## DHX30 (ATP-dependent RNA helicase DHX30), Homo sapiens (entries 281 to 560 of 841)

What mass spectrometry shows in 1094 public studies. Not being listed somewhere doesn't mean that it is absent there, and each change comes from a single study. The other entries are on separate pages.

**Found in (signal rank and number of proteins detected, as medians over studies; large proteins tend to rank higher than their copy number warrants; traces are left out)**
  oral squamous cell carcinoma  no. 1200 of 4600 (1 study)
  synovial membrane  no. 1500 of 7000 (1 study)
  intestine  no. 910 of 2600 (1 study)
  umbilical vein endothelial cells  no. 1300 of 5600 (4 studies, 720 to 1700)
  bone marrow stromal stem cells  no. 1100 of 3700 (1 study)
  AC16 cells  no. 1400 of 6500 (2 studies, 1000 to 1900)
  Panc-1 cells  no. 1500 of 6600 (5 studies, 800 to 2200)
  MKL-1 cells (Homo sapiens with Merkel cell polyomavirus)  no. 1100 of 3900 (1 study)
  BE(2)-C cells  no. 1300 of 5400 (2 studies, 940 to 1700)
  Huh7 cells  no. 1500 of 7200 (11 studies, middle half 870 to 1700)
  Caco-2 cells (Homo sapiens with Severe acute respiratory syndrome coronavirus 2)  no. 1300 of 5100 (4 studies, 1000 to 1700)
  BT-549 cells  no. 1400 of 5900 (4 studies, 340 to 2200)
  U-87 MG cells  no. 1300 of 5200 (4 studies, 720 to 2100)
  lentoid bodies  no. 1700 of 8700 (1 study)
  UPMM3 cells  no. 1000 of 3200 (1 study)
  EA.hy926 cells  no. 1600 of 7900 (2 studies, 1500 to 1800)
  NCH82 cells  no. 940 of 2600 (1 study)
  pericytes (Homo sapiens with Human immunodeficiency virus 1 with Severe acute respiratory syndrome coronavirus 2)  no. 1500 of 6500 (1 study)
  A549 cells  no. 1500 of 6400 (25 studies, middle half 1100 to 1900)
  colon cancer cells  no. 1400 of 6100 (1 study)
  iPSC-derived astrocytes (Homo sapiens with JC polyomavirus)  no. 1600 of 7600 (1 study)
  MCF7 and T47D cells  no. 1600 of 7400 (1 study)
  EGI-1 cells  no. 1400 of 5800 (1 study)
  HepG2 cells  no. 1400 of 5800 (21 studies, middle half 1000 to 1800)
  dentate gyrus  no. 1300 of 4900 (1 study)
  neural progenitor cells  no. 1500 of 6500 (4 studies, 1100 to 2300)
  midbrain organoids  no. 1500 of 6300 (1 study)
  brain microvascular endothelial cells  no. 1300 of 4900 (5 studies, 1100 to 1800)
  MelJuSo cells  no. 1300 of 5000 (2 studies, 840 to 1800)
  pericytes (Homo sapiens with Severe acute respiratory syndrome coronavirus 2)  no. 1500 of 6500 (1 study)
  H1299 cells  no. 1600 of 7300 (3 studies, 1500 to 2400)
  Purkinje cells  no. 1100 of 3400 (1 study)
  P12-ICHIKAWA cells  no. 1100 of 3300 (1 study)
  NLF cells  no. 1100 of 3600 (1 study)
  iPSC-derived retinal pigment epithelium  no. 1700 of 7600 (1 study)
  MNT-1 cells  no. 1500 of 5800 (2 studies, 860 to 2000)
  SW1990 cells  no. 1600 of 7000 (1 study)
  VCaP cells  no. 1500 of 6300 (2 studies, 840 to 2200)
  CD4+CCR6+ T cells  no. 1400 of 5000 (1 study)
  hepatic stellate cells  no. 1500 of 6400 (1 study)
  pluripotent stem cell-derived neurons  no. 1200 of 4100 (1 study)
  UPMD2 cells  no. 1100 of 3200 (1 study)
  dermal microvascular endothelial cells  no. 1600 of 6700 (2 studies, 1200 to 1900)
  fibroblasts (Homo sapiens with Murine respirovirus)  no. 1700 of 7300 (1 study)
  HPAC cells  no. 1500 of 6100 (1 study)
  kidney cortex  no. 1500 of 6200 (1 study)
  iPSC-derived myoblasts  no. 1500 of 5700 (1 study)
  activated CD4+ T cells  no. 1200 of 3400 (1 study)
  QBI-293 cells  no. 1600 of 7000 (1 study)
  Jurkat cells  no. 1500 of 5600 (19 studies, middle half 980 to 1800)
  T cells  no. 1300 of 4400 (5 studies, 1000 to 2600)
  HEL cells  no. 1500 of 5500 (1 study)
  JeKo-1 cells  no. 1500 of 5500 (1 study)
  HMC3 cells  no. 1800 of 8100 (2 studies, 1700 to 1800)
  U251 cells  no. 1500 of 5400 (3 studies, 1000 to 2200)
  neural stem cells  no. 1800 of 8400 (2 studies, 1300 to 2400)
  SK-N-BE(2) cells  no. 1600 of 6600 (2 studies, 1100 to 2200)
  MCF10A cells  no. 1600 of 6300 (7 studies, 280 to 2400)
  HFFF-TERT fibroblasts (Homo sapiens with Vaccinia virus)  no. 1700 of 6900 (2 studies, 1500 to 1900)
  SW48 cells  no. 1200 of 3400 (1 study)
  MM.1S cells  no. 1600 of 5900 (7 studies, 590 to 2800)
  prostate cancer cells  no. 1400 of 4500 (4 studies, 910 to 1700)
  OVSAHO cells  no. 1400 of 5000 (1 study)
  glioblastoma cells  no. 1700 of 6400 (5 studies, 270 to 2400)
  HFFF-TERT fibroblasts  no. 1700 of 6900 (2 studies, 1500 to 1900)
  astrocytes  no. 1300 of 4000 (3 studies, 1100 to 1700)
  MCF-7 cells  no. 1600 of 6100 (22 studies, middle half 1200 to 2000)
  UT-7 cells  no. 1600 of 5900 (1 study)
  KM12SM cells  no. 1700 of 6700 (1 study)
  MOLT-16 cells  no. 1200 of 3400 (1 study)
  LNCaP cells  no. 1600 of 6000 (7 studies, 980 to 2000)
  Huh7 xenograft tumor (Homo sapiens with Mus musculus)  no. 1400 of 4400 (1 study)
  PEER cells  no. 1200 of 3400 (1 study)
  SUP-T1 cells  no. 1200 of 3100 (1 study)
  PC-3 and PC-3M cells  no. 1100 of 2600 (1 study)
  451Lu cells  no. 1300 of 4000 (1 study)
  HFFF-TERT fibroblasts (Homo sapiens with human cytomegalovirus)  no. 1600 of 5800 (1 study)
  low-grade serous ovarian carcinoma cell lines  no. 1600 of 5500 (1 study)
  hCMEC/D3 cells  no. 1600 of 5500 (2 studies, 1400 to 1800)
  RPE1 cells  no. 1200 of 3000 (5 studies, 740 to 1300)
  H441 cells  no. 1900 of 7600 (3 studies, 1400 to 2400)
  LUHMES cells  no. 1500 of 4700 (2 studies, 1100 to 1800)
  Calu-3 cells (Homo sapiens with Severe acute respiratory syndrome coronavirus 2)  no. 1900 of 7400 (4 studies, 1000 to 3000)
  B cells  no. 1500 of 4900 (2 studies, 1200 to 1800)
  epithelial cells  no. 1200 of 2900 (1 study)
  trophectoderm-like cells  no. 2000 of 8600 (1 study)
  Calu-3 cells  no. 1900 of 7400 (2 studies, 810 to 3000)
  SK-BR-3 cells  no. 1700 of 5600 (3 studies, 290 to 3000)
  NB4 cells  no. 1600 of 4900 (2 studies, 860 to 2200)
  head and neck squamous cell carcinoma tumor  no. 2100 of 9200 (1 study)
  THP-1 cells (Homo sapiens with Semliki Forest virus)  no. 1600 of 4900 (1 study)
  luminal progenitor cells  no. 1700 of 5800 (1 study)
  THP-1 cells  no. 1500 of 4600 (18 studies, middle half 1200 to 1800)
  colon organoids  no. 1600 of 5400 (2 studies, 550 to 2700)
  skin tumor  no. 1800 of 6500 (1 study)
  RERF-LC-KJ cells  no. 1300 of 3300 (1 study)
  cholangiocytes  no. 1900 of 7500 (1 study)
  NCI-H2030 cells  no. 1700 of 5600 (2 studies, 1400 to 2000)
  hippocampal graft (Homo sapiens with Mus musculus)  no. 2000 of 7600 (1 study)
  CCRF-CEM cells  no. 1400 of 3600 (1 study)
  H9 embryonic stem cells  no. 1500 of 4600 (1 study)
  H4 neuroglioma cells  no. 1300 of 3500 (1 study)
  HT-1080 cells  no. 1500 of 4600 (4 studies, 380 to 1900)
  MEG-01 cells  no. 1900 of 7300 (2 studies, 1900 to 2000)
  prostate cancer organoids  no. 1900 of 7100 (1 study)
  HEK293A cells  no. 1500 of 4400 (1 study)
  Caco-2 cells  no. 1800 of 6000 (4 studies, 1000 to 1900)
  KURAMOCHI cells  no. 1600 of 5100 (1 study)
  RPMI-8226 cells  no. 1800 of 6200 (2 studies, 1000 to 2600)
  MOLM-13 cells  no. 1600 of 4800 (4 studies, 1000 to 1900)
  LX-2 cells  no. 2000 of 7300 (2 studies)
  anterior lens capsule  no. 1700 of 5500 (1 study)
  WM-266-4 cells  no. 1100 of 2500 (1 study)
  iPSC-derived podocytes  no. 1300 of 3400 (1 study)
  OCI cells  no. 1200 of 2900 (1 study)
  esophagus  no. 1800 of 5900 (2 studies, 1100 to 2500)
  intestinal epithelial cell monolayers  no. 1700 of 5500 (1 study)
  PeTa cells  no. 1400 of 3700 (1 study)
  breast tumor  no. 1500 of 4400 (6 studies, 520 to 2500)
  CD34+ hematopoietic stem/progenitor cells  no. 1900 of 7000 (1 study)
  acute myeloid leukemia cells  no. 1500 of 4300 (1 study)
  germinal vesicle oocytes  no. 1800 of 6000 (1 study)
  DLD-1 cells  no. 1500 of 4200 (8 studies, middle half 1200 to 2200)
  H460 cells  no. 1600 of 4800 (2 studies, 1400 to 1800)
  A549 cells (Homo sapiens with Severe acute respiratory syndrome coronavirus 2)  no. 1500 of 4100 (4 studies, 790 to 2400)
  neurons  no. 1800 of 5800 (1 study)
  blastocyst  no. 1800 of 5800 (1 study)
  brain  no. 1700 of 5100 (3 studies, 1500 to 2800)
  HFFF2 cells  no. 1900 of 6700 (1 study)
  stem cell-derived cardiomyocyte aggregates  no. 1500 of 4000 (1 study)
  heart left ventricle  no. 1800 of 5500 (3 studies, 180 to 2500)
  trophoblast stem cells  no. 1700 of 5200 (2 studies, 1300 to 2100)
  brain endothelial cells  no. 2200 of 8500 (1 study)
  ventricular zone  no. 1200 of 2600 (1 study)
  ChiPS4 cells  no. 1500 of 3900 (1 study)
  ReN-derived astrocytes  no. 1200 of 2300 (1 study)
  mesenchymal stem cells  no. 1900 of 6300 (3 studies, 1900 to 3700)
  KM12C cells  no. 2000 of 6800 (1 study)
  DAOY cells  no. 1900 of 5900 (2 studies, 1700 to 2000)
  CaOV3 cells  no. 1700 of 5000 (1 study)
  IMR-90 cells  no. 2100 of 7500 (1 study)
  Kasumi-1 cells  no. 1700 of 5000 (2 studies, 690 to 2800)
  induced regulatory T cells  no. 1400 of 3500 (1 study)
  iPS cells  no. 1500 of 3800 (4 studies, 1000 to 1700)
  glioblastoma primary cells  no. 1400 of 3200 (1 study)
  naive T cells  no. 1800 of 5400 (1 study)
  adipocytes  no. 1400 of 3000 (1 study)
  coronary artery smooth muscle cells  no. 1600 of 4000 (1 study)
  nasal epithelium ALI culture  no. 1600 of 4300 (1 study)
  cerebral organoids  no. 2000 of 6100 (7 studies, 1000 to 2900)
  HBEC3-KT cells  no. 1700 of 4600 (1 study)
  bone marrow plasma cells  no. 1800 of 4900 (2 studies, 1300 to 2300)
  CD8+ CAR-T cells  no. 2000 of 6400 (1 study)
  ARPE-19 cells  no. 2000 of 6600 (2 studies, 1100 to 3000)
  nasal epithelium ALI culture (Homo sapiens with Severe acute respiratory syndrome coronavirus 2)  no. 1700 of 4300 (1 study)
  endothelial cells  no. 1700 of 4300 (1 study)
  N/TERT keratinocytes  no. 1700 of 4700 (1 study)
  cardiac organoids  no. 1900 of 5200 (2 studies, 1100 to 2600)
  RPTEC/TERT1 cells  no. 1600 of 4000 (1 study)
  HSC-6 cells  no. 1500 of 3200 (1 study)
  mammary xenograft tumor (Homo sapiens with Mus musculus)  no. 2300 of 8100 (1 study)
  ovarian tumor  no. 2200 of 7300 (3 studies, 2000 to 2800)
  Ewing sarcoma cells  no. 2200 of 7300 (1 study)
  KGN cells  no. 1700 of 4100 (3 studies, 1600 to 2300)
  Capan-2 cells  no. 1800 of 4900 (1 study)
  ERα-CALUX cells  no. 1800 of 4700 (1 study)
  T47D cells  no. 1700 of 4200 (8 studies, middle half 1500 to 1800)
  teratoma  no. 1500 of 3400 (1 study)
  double-positive cells  no. 2000 of 5800 (1 study)
  neuroblastoma cells  no. 1600 of 3800 (1 study)
  primary hepatocytes  no. 1900 of 5400 (2 studies, 740 to 3100)
  lung endothelial cells  no. 2400 of 8500 (1 study)
  SK-MEL-239 cells  no. 1800 of 4700 (1 study)
  kidney endothelial cells  no. 2400 of 8500 (1 study)
  THP-1 macrophages  no. 2000 of 5500 (7 studies, 920 to 3100)
  OMM2.5 cells  no. 1500 of 3400 (1 study)
  pancreatic β-like cell spheroids  no. 1300 of 2400 (1 study)
  SKOV3-IP1 cells  no. 2100 of 6300 (1 study)
  peripheral blood leukemia cells  no. 2000 of 5600 (3 studies, 2000 to 2300)
  AML cells  no. 2100 of 5800 (4 studies, 560 to 3500)
  HPAF-II cells  no. 1900 of 4900 (1 study)
  SK-N-SH cells (Homo sapiens with Japanese encephalitis virus)  no. 1500 of 3200 (1 study)
  bronchoalveolar lavage fluid  no. 1800 of 4600 (1 study)
  pancreatic islets  no. 2100 of 5800 (2 studies, 1500 to 2600)
  HK-2 cells  no. 1800 of 4600 (2 studies, 1200 to 2500)
  interventricular septum  no. 2000 of 5400 (1 study)
  H226 cells  no. 1500 of 3100 (1 study)
  2-cell embryo  no. 2100 of 6100 (1 study)
  DU145 cells  no. 2100 of 6200 (2 studies, 1600 to 2700)
  perirhinal cortex  no. 1900 of 4900 (1 study)
  hepatocytes  no. 2000 of 5100 (3 studies, 1900 to 2400)
  HFF-1 cells  no. 2000 of 5400 (3 studies, 1600 to 3100)
  UMRC-2 cells  no. 1300 of 2400 (1 study)
  fibroblastic foci  no. 1400 of 2700 (1 study)
  Ishikawa cells  no. 2000 of 5400 (2 studies, 1300 to 2700)
  adrenal gland  no. 2300 of 6900 (2 studies, 2200 to 2300)
  LOUCY cells  no. 1700 of 3600 (1 study)
  BT-474 cells  no. 2100 of 5800 (4 studies, 510 to 3100)
  HBLAK cells  no. 1400 of 2400 (1 study)
  ACHN cells  no. 1600 of 3400 (1 study)
  triple-negative breast cancer cells  no. 1300 of 2300 (1 study)
  A-498 cells  no. 2000 of 5300 (2 studies, 1900 to 2100)
  colorectal cancer organoids  no. 2200 of 6300 (2 studies, 1600 to 2800)
  pancreatic stroma  no. 2000 of 5300 (1 study)
  iPSC-derived microglia  no. 2300 of 6700 (2 studies, 1500 to 3100)
  MV4-11 cells  no. 2300 of 7000 (4 studies, 1500 to 2800)
  2102Ep cells  no. 1600 of 3200 (1 study)
  MKN45 cells  no. 1400 of 2400 (1 study)
  organotypic epidermis  no. 2300 of 6700 (1 study)
  PL45 cells  no. 1400 of 2500 (1 study)
  differentiated neural progenitor cells  no. 2200 of 5900 (1 study)
  jejunal enteroids  no. 2300 of 6700 (1 study)
  HUVEC  no. 2300 of 6500 (5 studies, 1400 to 2600)
  visceral adipose tissue  no. 1300 of 2300 (1 study)
  MRC-5 cells  no. 1900 of 4700 (2 studies, 1800 to 2100)
  exocrine pancreas  no. 2300 of 6700 (1 study)
  HSB-2 cells  no. 1600 of 3300 (1 study)
  SK-N-SH cells  no. 1600 of 3300 (1 study)
  iPSC-derived astrocytes  no. 2300 of 6800 (4 studies, 1500 to 3100)
  JHOC-5 cells  no. 2300 of 6900 (2 studies, 1800 to 2900)
  kidney tubules  no. 2000 of 5000 (1 study)
  AsPC-1 cells  no. 2100 of 5300 (2 studies, 2000 to 2100)
  aortic endothelial cells  no. 2200 of 6100 (2 studies, 2200 to 2300)
  iPSC-derived cardiomyocyte differentiation culture  no. 1900 of 4400 (1 study)
  LNCaP-abl cells  no. 1200 of 1900 (1 study)
  WPMY-1 cells  no. 1600 of 3100 (1 study)
  iPSC-derived cardiomyocytes  no. 2200 of 6100 (6 studies, 1200 to 2800)
  induced hepatocytes  no. 2200 of 5900 (1 study)
  SK-N-SH cells (Homo sapiens with West Nile virus)  no. 1600 of 3200 (1 study)
  MRC-5 cells (Homo sapiens with Simian adenovirus Y25 with Severe acute respiratory syndrome coronavirus 2)  no. 2200 of 5900 (1 study)
  MCF7-TR cells  no. 1600 of 3100 (1 study)
  telencephalic organoids  no. 2200 of 5900 (1 study)
  H1688 cells  no. 1400 of 2200 (1 study)
  LGG275 astrocytoma cells  no. 2100 of 5300 (1 study)
  SCC61 cells  no. 1700 of 3300 (1 study)
  AC16 cells (Homo sapiens with Severe acute respiratory syndrome coronavirus 2)  no. 1900 of 4400 (1 study)
  SUIT-2 cells  no. 1500 of 2500 (1 study)
  brainstem organoids  no. 1600 of 3000 (1 study)
  blood outgrowth endothelial cells  no. 2700 of 8300 (1 study)
  CD4+ CAR-T cells  no. 2100 of 5100 (1 study)
  ovarian carcinoma  no. 2000 of 4400 (1 study)
  SQ20B cells  no. 1700 of 3200 (1 study)
  CA1 region of hippocampus  no. 2200 of 5300 (1 study)
  stem cell-derived islets  no. 2100 of 4700 (1 study)
  liver endothelial cells  no. 2800 of 8400 (1 study)
  1411H cells  no. 1400 of 2100 (1 study)
  cerebral cortex  no. 2300 of 5500 (4 studies, 1200 to 2600)
  temporal cortex  no. 2100 of 4800 (2 studies, 2100 to 2200)
  aortic smooth muscle cells  no. 2200 of 5300 (1 study)
  pancreatic tumor  no. 2800 of 8200 (2 studies, 2700 to 2900)
  gingival fibroblasts (Homo sapiens with Human alphaherpesvirus 1)  no. 2200 of 5200 (1 study)
  SW1710 cells  no. 1500 of 2500 (1 study)
  peripheral blood AML blasts  no. 2300 of 5500 (1 study)
  endothelial colony forming cells  no. 2800 of 8300 (1 study)
  glioblastoma tumor  no. 1700 of 3100 (1 study)
  honeycomb cyst airway  no. 1800 of 3500 (1 study)
  SU-DIPGXIII cells  no. 1600 of 2600 (1 study)
  ECRF24 cells  no. 1800 of 3300 (1 study)
  QH cells  no. 1900 of 3500 (1 study)
  placenta barrier model  no. 2600 of 7000 (1 study)
  SK-N-BE(2)-C cells  no. 2200 of 4700 (1 study)
  IMR-32 cells  no. 1800 of 3200 (1 study)
  iPSC-derived endothelial cells  no. 2600 of 6700 (1 study)
  CD34+ bone marrow cells  no. 2000 of 4100 (1 study)
  hippocampus  no. 2200 of 4800 (3 studies, 1700 to 2900)
  Hs 766T cells  no. 1700 of 2700 (1 study)
  peripheral blood mononuclear cells  no. 2500 of 6100 (4 studies, 1900 to 3800)
  trophectoderm stem cells  no. 1800 of 3000 (1 study)
  melanoma  no. 2800 of 7300 (3 studies, 1000 to 3700)
  liver metastasis  no. 2700 of 7000 (1 study)
  cardiac endothelial cells  no. 3000 of 8400 (1 study)
  BT40 cells  no. 2200 of 4600 (1 study)
  chronic lymphocytic leukemia cells  no. 1800 of 3000 (1 study)
  ACH-3P cells  no. 1700 of 2600 (1 study)
  CD8+ T cells  no. 1700 of 2600 (1 study)
  entorhinal cortex  no. 2300 of 4800 (1 study)
  SK-OV-3 cells  no. 2300 of 4900 (2 studies, 2200 to 2400)
  skin fibroblasts  no. 2200 of 4500 (6 studies, 790 to 3900)
  HPB-ALL cells  no. 1900 of 3200 (1 study)
  iPSC-derived macrophages  no. 2800 of 7200 (2 studies, 2400 to 3200)